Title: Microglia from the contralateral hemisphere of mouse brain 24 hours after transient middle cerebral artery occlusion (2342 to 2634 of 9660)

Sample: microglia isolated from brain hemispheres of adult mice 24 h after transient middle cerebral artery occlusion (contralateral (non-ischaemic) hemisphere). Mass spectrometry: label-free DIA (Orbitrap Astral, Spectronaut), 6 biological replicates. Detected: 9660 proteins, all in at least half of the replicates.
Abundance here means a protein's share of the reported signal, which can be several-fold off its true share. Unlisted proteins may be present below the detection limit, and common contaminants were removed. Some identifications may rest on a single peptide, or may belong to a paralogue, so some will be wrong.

Xylosyltransferase 2 (Xylt2): 52 ppm; Geranylgeranyl transferase type-1 subunit beta (Pggt1b): 52 ppm; Protein FAM53C (Fam53c): 52 ppm; Golgin subfamily A member 2 (Golga2): 51 ppm; Sodium/potassium-transporting ATPase subunit alpha-4 (Atp1a4): 51 ppm; U4/U6 small nuclear ribonucleoprotein Prp4 (Prpf4): 51 ppm; Pre-rRNA-processing protein TSR2 homolog (Tsr2): 51 ppm; Eukaryotic translation initiation factor 3 subunit A (Eif3a): 51 ppm; BRO1 domain-containing protein BROX (Brox): 51 ppm.
Peroxisomal trans-2-enoyl-CoA reductase (Pecr): 51 ppm; Striatin (Strn): 51 ppm; DnaJ homolog subfamily C member 7 (Dnajc7): 51 ppm; Dynamin-1-like protein (Dnm1l): 51 ppm; 3-beta-hydroxysteroid-Delta(8),Delta(7)-isomerase (Ebp): 51 ppm; AP-3 complex subunit beta-1 (Ap3b1): 51 ppm; Adenylosuccinate synthetase isozyme 2 (Adss2): 51 ppm; YTH domain-containing family protein 2 (Ythdf2): 51 ppm; Tyrosine--tRNA ligase, mitochondrial (Yars2): 51 ppm.
Gephyrin (Gphn): 51 ppm; Obg-like ATPase 1 (Ola1): 51 ppm; Phospholipid-transporting ATPase IA (Atp8a1): 51 ppm; DnaJ homolog subfamily A member 3, mitochondrial (Dnaja3): 51 ppm; Nucleolar protein 56 (Nop56): 51 ppm; Centrosomal protein of 135 kDa (Cep135): 51 ppm; Lysosomal acid glucosylceramidase (Gba1): 51 ppm; E3 ubiquitin-protein ligase RNF114 (Rnf114): 51 ppm; Citron Rho-interacting kinase (Cit): 51 ppm, seen in 5 of 6.
RNA polymerase-associated protein RTF1 homolog (Rtf1): 51 ppm; Deoxyguanosine kinase, mitochondrial (Dguok): 51 ppm; E3 ubiquitin-protein ligase BRE1B (Rnf40): 51 ppm; E3 ubiquitin-protein ligase NEDD4-like (Nedd4l): 51 ppm; Tumor susceptibility gene 101 protein (Tsg101): 51 ppm; Antiviral innate immune response receptor RIG-I (Rigi): 51 ppm; Pro-epidermal growth factor (Egf): 51 ppm; Cleavage stimulation factor subunit 2 tau variant (Cstf2t): 51 ppm; Putative peptidyl-tRNA hydrolase PTRHD1 (Ptrhd1): 50 ppm.
Methylcrotonoyl-CoA carboxylase subunit alpha, mitochondrial (Mccc1): 50 ppm; Eukaryotic translation initiation factor 3 subunit H (Eif3h): 50 ppm; Ubiquitin-conjugating enzyme E2 G2 (Ube2g2): 50 ppm; U8 snoRNA-decapping enzyme (Nudt16): 50 ppm; Rho GTPase-activating protein 30 (Arhgap30): 50 ppm; FAS-associated death domain protein (Fadd): 50 ppm; Exosome complex component MTR3 (Exosc6): 50 ppm; 26S proteasome non-ATPase regulatory subunit 14 (Psmd14): 50 ppm; BolA-like protein 2 (Bola2): 50 ppm.
BOS complex subunit NCLN (Ncln): 50 ppm; Pregnancy zone protein (Pzp): 50 ppm; Deubiquitinase MYSM1 (Mysm1): 50 ppm; Guanylate-binding protein 7 (Gbp7): 50 ppm; Transducin-like enhancer protein 3 (Tle3): 50 ppm; Ubiquitin carboxyl-terminal hydrolase 25 (Usp25): 50 ppm; Cohesin subunit SA-1 (Stag1): 50 ppm; Myb-binding protein 1A (Mybbp1a): 50 ppm; Negative elongation factor E (Nelfe): 50 ppm.
UBX domain-containing protein 4 (Ubxn4): 50 ppm; Pre-mRNA-splicing regulator WTAP (Wtap): 50 ppm; Hepatoma-derived growth factor-related protein 2 (Hdgfl2): 50 ppm; Potassium voltage-gated channel subfamily A member 10 (Kcna10): 50 ppm; Neutrophil elastase (Elane): 50 ppm; NADP-dependent malic enzyme (Me1): 50 ppm; Arf-GAP domain and FG repeat-containing protein 1 (Agfg1): 50 ppm; Nucleoporin Nup37 (Nup37): 50 ppm; Ubiquitin carboxyl-terminal hydrolase 24 (Usp24): 50 ppm.
Serine hydroxymethyltransferase, mitochondrial (Shmt2): 50 ppm; Ferritin light chain 1 (Ftl1): 50 ppm; Uridine 5'-monophosphate synthase (Umps): 50 ppm; Calpain small subunit 1 (Capns1): 50 ppm; Sorbin and SH3 domain-containing protein 1 (Sorbs1): 50 ppm; cGMP-dependent 3',5'-cyclic phosphodiesterase (Pde2a): 50 ppm; V-type proton ATPase subunit C 2 (Atp6v1c2): 50 ppm; E3 ubiquitin/ISG15 ligase TRIM25 (Trim25): 50 ppm; Tropomodulin-3 (Tmod3): 50 ppm.
Polymerase delta-interacting protein 2 (Poldip2): 50 ppm; Isoaspartyl peptidase/L-asparaginase (Asrgl1): 50 ppm; High mobility group nucleosome-binding domain-containing protein 5 (Hmgn5): 50 ppm; Syntaxin-2 (Stx2): 50 ppm; Endonuclease domain-containing 1 protein (Endod1): 50 ppm; Tryptophan--tRNA ligase, cytoplasmic (Wars1): 50 ppm; Ubiquilin-3 (Ubqln3): 50 ppm; Ras-related protein Rab-4B (Rab4b): 50 ppm; Afadin (Afdn): 50 ppm.
CDKN2A-interacting protein (Cdkn2aip): 50 ppm; Tetratricopeptide repeat protein 38 (Ttc38): 49 ppm; DDB1- and CUL4-associated factor 8 (Dcaf8): 49 ppm; Vacuolar ATPase assembly integral membrane protein Vma21 (Vma21): 49 ppm; Coiled-coil domain-containing protein 124 (Ccdc124): 49 ppm; Lysosomal acid lipase/cholesteryl ester hydrolase (Lipa): 49 ppm; Enhancer of mRNA-decapping protein 4 (Edc4): 49 ppm; Nucleoporin Nup43 (Nup43): 49 ppm; Large ribosomal subunit protein eL29 (Rpl29): 49 ppm.
PDZ and LIM domain protein 4 (Pdlim4): 49 ppm; Ras-related protein Rab-32 (Rab32): 49 ppm; CAP-Gly domain-containing linker protein 2 (Clip2): 49 ppm; Methylthioribose-1-phosphate isomerase (Mri1): 49 ppm; Sialate O-acetylesterase (Siae): 49 ppm; RAC-alpha serine/threonine-protein kinase (Akt1): 49 ppm; Xanthine dehydrogenase/oxidase (Xdh): 49 ppm; Regulator of microtubule dynamics protein 3 (Rmdn3): 49 ppm; P2Y purinoceptor 13 (P2ry13): 49 ppm.
Inosine triphosphate pyrophosphatase (Itpa): 49 ppm; Trans-1,2-dihydrobenzene-1,2-diol dehydrogenase (Dhdh): 49 ppm; Polyglutamine-binding protein 1 (Pqbp1): 49 ppm; Histone acetyltransferase KAT8 (Kat8): 49 ppm; Serine/threonine-protein kinase RIO2 (Riok2): 49 ppm; Thioredoxin domain-containing protein 5 (Txndc5): 49 ppm; Glutathione S-transferase omega-1 (Gsto1): 49 ppm; Nitric oxide synthase-interacting protein (Nosip): 49 ppm; Hematopoietic progenitor cell antigen CD34 (Cd34): 49 ppm.
Solute carrier family 15 member 4 (Slc15a4): 49 ppm; Tubulin--tyrosine ligase-like protein 12 (Ttll12): 49 ppm; Vacuolar protein sorting-associated protein 18 homolog (Vps18): 49 ppm; Negative elongation factor A (Nelfa): 49 ppm; Protein max (Max): 49 ppm; Beta-1-syntrophin (Sntb1): 49 ppm; Signal recognition particle subunit SRP54 (Srp54): 48 ppm; Ubiquitin-associated protein 2-like (Ubap2l): 48 ppm; Tubulointerstitial nephritis antigen-like (Tinagl1): 48 ppm.
Huntingtin-interacting protein 1 (Hip1): 48 ppm; Pleckstrin homology domain-containing family A member 2 (Plekha2): 48 ppm; Heat shock protein 75 kDa, mitochondrial (Trap1): 48 ppm; DnaJ homolog subfamily A member 4 (Dnaja4): 48 ppm; Protein CDV3 (Cdv3): 48 ppm; NIF3-like protein 1 (Nif3l1): 48 ppm; Ferritin heavy chain (Fth1): 48 ppm; Transforming acidic coiled-coil-containing protein 1 (Tacc1): 48 ppm; Transcriptional repressor protein YY1 (Yy1): 48 ppm.
Endoplasmic reticulum membrane protein complex subunit 7 (Emc7): 48 ppm; DnaJ homolog subfamily B member 6 (Dnajb6): 48 ppm; Tubulin polymerization-promoting protein family member 3 (Tppp3): 48 ppm; Small integral membrane protein 1 (Smim1): 48 ppm; AP-1 complex subunit sigma-2 (Ap1s2): 48 ppm; Mitochondrial import inner membrane translocase subunit Tim29 (Timm29): 48 ppm; AP-3 complex subunit beta-2 (Ap3b2): 48 ppm; ATP-binding cassette sub-family C member 3 (Abcc3): 48 ppm; Ataxin-2-like protein (Atxn2l): 48 ppm.
CDP-diacylglycerol--inositol 3-phosphatidyltransferase (Cdipt): 48 ppm; Sterol regulatory element-binding protein 2 (Srebf2): 48 ppm, seen in 4 of 6; Cholesin (Chlsn): 48 ppm; Aminomethyltransferase, mitochondrial (Amt): 48 ppm; Glutaryl-CoA dehydrogenase, mitochondrial (Gcdh): 48 ppm; Cytokine receptor-like factor 3 (Crlf3): 48 ppm; ATP-dependent DNA/RNA helicase DHX36 (Dhx36): 48 ppm; NEDD8-activating enzyme E1 catalytic subunit (Uba3): 48 ppm; Cyclin-G-associated kinase (Gak): 48 ppm.
Calcium uptake protein 3, mitochondrial (Micu3): 48 ppm; Echinoderm microtubule-associated protein-like 4 (Eml4): 48 ppm; Swi5-dependent recombination DNA repair protein 1 homolog (Sfr1): 48 ppm; Thioredoxin, mitochondrial (Txn2): 48 ppm; Ragulator complex protein LAMTOR2 (Lamtor2): 48 ppm; Sigma non-opioid intracellular receptor 1 (Sigmar1): 48 ppm; Beta-galactosidase (Glb1): 48 ppm; Leucine--tRNA ligase, cytoplasmic (Lars1): 48 ppm; Disco-interacting protein 2 homolog B (Dip2b): 47 ppm.
Rho GTPase-activating protein 25 (Arhgap25): 47 ppm; Prostamide/prostaglandin F synthase (Prxl2b): 47 ppm; Protein MEMO1 (Memo1): 47 ppm; Reactive oxygen species modulator 1 (Romo1): 47 ppm; Leucine-rich repeat-containing protein 59 (Lrrc59): 47 ppm; Heat shock 70 kDa protein 4L (Hspa4l): 47 ppm; Cytochrome P450 20A1 (Cyp20a1): 47 ppm; Epididymis-specific alpha-mannosidase (Man2b2): 47 ppm; Protein PRRC1 (Prrc1): 47 ppm.
Aminopeptidase N (Anpep): 47 ppm; Serine/threonine-protein phosphatase 2A catalytic subunit beta isoform (Ppp2cb): 47 ppm; Enoyl-CoA delta isomerase 2 (Eci2): 47 ppm; Stromal interaction molecule 1 (Stim1): 47 ppm; Interferon-induced helicase C domain-containing protein 1 (Ifih1): 47 ppm; Unconventional myosin-Ic (Myo1c): 47 ppm; Small nuclear ribonucleoprotein Sm D1 (Snrpd1): 47 ppm; Sodium bicarbonate cotransporter 3 (Slc4a7): 47 ppm; Matrix metalloproteinase-9 (Mmp9): 47 ppm.
Twisted gastrulation protein homolog 1 (Twsg1): 47 ppm; RNA cytosine C(5)-methyltransferase NSUN2 (Nsun2): 47 ppm; Pyrroline-5-carboxylate reductase 2 (Pycr2): 47 ppm; Carbonic anhydrase 14 (Ca14): 47 ppm; MAPK-interacting and spindle-stabilizing protein-like (Mapk1ip1l): 46 ppm; Protein-lysine 6-oxidase (Lox): 46 ppm; X-linked retinitis pigmentosa GTPase regulator (Rpgr): 46 ppm; Peroxisomal acyl-coenzyme A oxidase 3 (Acox3): 46 ppm; Phenylalanine--tRNA ligase beta subunit (Farsb): 46 ppm.
Ras-responsive element-binding protein 1 (Rreb1): 46 ppm; Renin receptor (Atp6ap2): 46 ppm; Mitoferrin-2 (Slc25a28): 46 ppm; N(6)-adenosine-methyltransferase catalytic subunit METTL3 (Mettl3): 46 ppm; Protein S100-A10 (S100a10): 46 ppm; Thy-1 membrane glycoprotein (Thy1): 46 ppm; Sec1 family domain-containing protein 1 (Scfd1): 46 ppm; Vacuolar-sorting protein SNF8 (Snf8): 46 ppm; Inactive phospholipase C-like protein 1 (Plcl1): 46 ppm.
Transcriptional regulator QRICH1 (Qrich1): 46 ppm; Cytochrome c oxidase assembly protein COX14 (Cox14): 46 ppm; Paxillin (Pxn): 46 ppm; Endophilin-B2 (Sh3glb2): 46 ppm; Large ribosomal subunit protein eL33 (Rpl35a): 46 ppm; Dolichyl-phosphate beta-glucosyltransferase (Alg5): 46 ppm; Nardilysin (Nrdc): 46 ppm; Junction plakoglobin (Jup): 46 ppm; Protein mono-ADP-ribosyltransferase PARP9 (Parp9): 46 ppm.
Phospholipase A-2-activating protein (Plaa): 46 ppm; Ferrochelatase, mitochondrial (Fech): 46 ppm; RNA-binding protein FXR1 (Fxr1): 46 ppm; Dihydroorotate dehydrogenase (quinone), mitochondrial (Dhodh): 46 ppm; Seizure 6-like protein (Sez6l): 46 ppm; Microtubule-associated protein 1 light chain 3 alpha (Map1lc3a): 46 ppm; Three-prime repair exonuclease 1 (Trex1): 46 ppm; Guanine nucleotide exchange factor subunit RIC1 (Ric1): 46 ppm; Thioredoxin reductase-like selenoprotein T (Selenot): 46 ppm.
RNA-binding protein 7 (Rbm7): 46 ppm; Titin (Ttn): 46 ppm; Voltage-dependent calcium channel subunit alpha-2/delta-1 (Cacna2d1): 46 ppm; Neuron-specific calcium-binding protein hippocalcin (Hpca): 46 ppm; Integrator complex subunit 14 (Ints14): 46 ppm; Microfibrillar-associated protein 1A (Mfap1a/Mfap1b): 46 ppm; Large ribosomal subunit protein eL20 (Rpl18a): 46 ppm; Actin-related protein 2/3 complex subunit 1A (Arpc1a): 46 ppm; Ribulose-phosphate 3-epimerase (Rpe): 46 ppm.
Ras-related protein Rab-9A (Rab9a): 46 ppm; Vitronectin (Vtn): 46 ppm; Transmembrane 9 superfamily member 4 (Tm9sf4): 46 ppm; Cholesterol 24-hydroxylase (Cyp46a1): 46 ppm; Lysophospholipid acyltransferase 5 (Lpcat3): 46 ppm; TATA-box-binding protein (Tbp): 46 ppm; Syntaxin-6 (Stx6): 46 ppm; TATA element modulatory factor (Tmf1): 46 ppm; CTTNBP2 N-terminal-like protein (Cttnbp2nl): 46 ppm.
Nuclear pore membrane glycoprotein 210 (Nup210): 46 ppm; Drebrin (Dbn1): 45 ppm; Solute carrier family 12 member 9 (Slc12a9): 45 ppm; Cytoplasmic dynein 1 intermediate chain 1 (Dync1i1): 45 ppm; Serine/threonine-protein phosphatase 4 catalytic subunit (Ppp4c): 45 ppm; Charged multivesicular body protein 2a (Chmp2a): 45 ppm; Protein kinase C and casein kinase II substrate protein 3 (Pacsin3): 45 ppm; Tyrosine-protein kinase HCK (Hck): 45 ppm; Transformer-2 protein homolog alpha (Tra2a): 45 ppm.
Protein DDI1 homolog 2 (Ddi2): 45 ppm; Transcription factor p65 (Rela): 45 ppm; Cytochrome c oxidase subunit 7A1, mitochondrial (Cox7a1): 45 ppm; H/ACA ribonucleoprotein complex subunit 3 (Nop10): 45 ppm; Antithrombin-III (Serpinc1): 45 ppm; NADH dehydrogenase [ubiquinone] 1 alpha subcomplex subunit 3 (Ndufa3): 45 ppm; Ubiquitin-conjugating enzyme E2 E2 (Ube2e2): 45 ppm; Syntaxin-binding protein 2 (Stxbp2): 45 ppm; IQ motif and SEC7 domain-containing protein 1 (Iqsec1): 45 ppm.
Formin-like protein 1 (Fmnl1): 45 ppm; Tuftelin (Tuft1): 45 ppm; Beta-arrestin-2 (Arrb2): 45 ppm; Bone marrow stromal antigen 2 (Bst2): 45 ppm; Vacuole membrane protein 1 (Vmp1): 45 ppm; KICSTOR complex protein SZT2 (Szt2): 45 ppm; Aminoacylase-1 (Acy1): 45 ppm; Alpha-N-acetyl-neuraminyl-2,3-beta-galactosyl-1,3-N-acetyl-galactosaminide alpha-2,6-sialyltransferase (St6galnac4): 45 ppm; Voltage-dependent calcium channel subunit alpha-2/delta-2 (Cacna2d2): 45 ppm.
Trafficking protein particle complex subunit 13 (Trappc13): 45 ppm; Serine/threonine-protein kinase 24 (Stk24): 45 ppm; Serine/threonine-protein kinase BRSK1 (Brsk1): 45 ppm, seen in 5 of 6; WD repeat domain phosphoinositide-interacting protein 1 (Wipi1): 45 ppm; Chloride intracellular channel protein 5 (Clic5): 45 ppm; Signal-induced proliferation-associated 1-like protein 2 (Sipa1l2): 45 ppm; Cytoplasmic phosphatidylinositol transfer protein 1 (Pitpnc1): 45 ppm; Collagen alpha-1(VI) chain (Col6a1): 45 ppm; Protein arginine N-methyltransferase 8 (Prmt8): 45 ppm.
Rho-related GTP-binding protein RhoU (Rhou): 45 ppm; DNA-directed RNA polymerases I, II, and III subunit RPABC5 (Polr2l): 45 ppm; Cysteine and glycine-rich protein 2 (Csrp2): 45 ppm; Cleavage stimulation factor subunit 1 (Cstf1): 45 ppm; 3-mercaptopyruvate sulfurtransferase (Mpst): 45 ppm; Bifunctional glutamate/proline--tRNA ligase (Eprs1): 45 ppm; Ribosome-recycling factor, mitochondrial (Mrrf): 45 ppm; Vesicle transport through interaction with t-SNAREs homolog 1B (Vti1b): 45 ppm; Phosphoribosyl pyrophosphate synthase-associated protein 1 (Prpsap1): 45 ppm.
Probable E3 ubiquitin-protein ligase IRF2BPL (Irf2bpl): 44 ppm; Protein MIX23 (Mix23): 44 ppm; Kinectin (Ktn1): 44 ppm; Fermitin family homolog 2 (Fermt2): 44 ppm; Golgi membrane protein 1 (Golm1): 44 ppm; Serine/threonine-protein phosphatase 2A catalytic subunit alpha isoform (Ppp2ca): 44 ppm; Translocator protein (Tspo): 44 ppm; Aspartate--tRNA ligase, mitochondrial (Dars2): 44 ppm; Mesoderm induction early response protein 1 (Mier1): 44 ppm.
Centrosomal protein of 76 kDa (Cep76): 44 ppm; Protein VAC14 homolog (Vac14): 44 ppm; Eukaryotic translation initiation factor 3 subunit M (Eif3m): 44 ppm; B-cell CLL/lymphoma 7 protein family member B (Bcl7b): 44 ppm; F-box only protein 21 (Fbxo21): 44 ppm, seen in 5 of 6; Transmembrane 9 superfamily member 2 (Tm9sf2): 44 ppm; O-phosphoseryl-tRNA(Sec) selenium transferase (Sepsecs): 44 ppm; Nuclear receptor coactivator 5 (Ncoa5): 44 ppm; KIF-binding protein (Kifbp): 44 ppm.
Glucocorticoid receptor (Nr3c1): 44 ppm; HAUS augmin-like complex subunit 7 (Haus7): 44 ppm; Core histone macro-H2A.2 (Macroh2a2): 44 ppm; LYR motif-containing protein 4 (Lyrm4): 44 ppm; Glycylpeptide N-tetradecanoyltransferase 1 (Nmt1): 44 ppm.